**Ubiquitin-conjugating enzyme E2 C (Ube2c), Rattus norvegicus**

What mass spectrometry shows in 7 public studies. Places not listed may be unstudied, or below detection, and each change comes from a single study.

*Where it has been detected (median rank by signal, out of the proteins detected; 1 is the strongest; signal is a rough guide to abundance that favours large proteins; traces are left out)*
PC12 cells	rank 1200 of 3900 (1 study)
astrocytes	rank 1400 of 3700 (1 study)
INS-1 cells	rank 1900 of 4600 (1 study)
primitive heart tube	rank 2400 of 7100 (1 study)
heart primordium	rank 3600 of 7200 (1 study)
INS-1E cells	rank 4800 of 10000 (1 study)

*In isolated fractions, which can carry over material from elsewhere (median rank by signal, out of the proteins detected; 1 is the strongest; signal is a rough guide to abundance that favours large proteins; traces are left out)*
INS-1E cells, cytoplasm	rank 1800 of 6800 (1 study)

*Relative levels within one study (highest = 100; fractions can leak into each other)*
fractions of INS-1E cells: cytoplasm 100, whole 21, nucleus 4

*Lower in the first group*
rat RCS chondrosarcoma cells | Torin1 vs untreated, Fam134a knockout | 2.1× (n=4)

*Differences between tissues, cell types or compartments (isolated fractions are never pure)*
femoral bone tissue of rats | defect callus with scaffold vs contralateral bone, non-diabetic rats, 21 days | 2.6× lower (n=4)
femoral bone tissue of rats | defect callus with scaffold vs contralateral bone, diabetic rats, 21 days | 2.7× lower (n=4)
Rattus norvegicus INS-1E cells | cytoplasm vs total lysate | 3.4× higher (n=3)
Rattus norvegicus INS-1E cells | membrane fraction vs total lysate | quantified only in total (n=3)
Rattus norvegicus INS-1E cells | nucleus vs total lysate | 5.5× lower (n=3)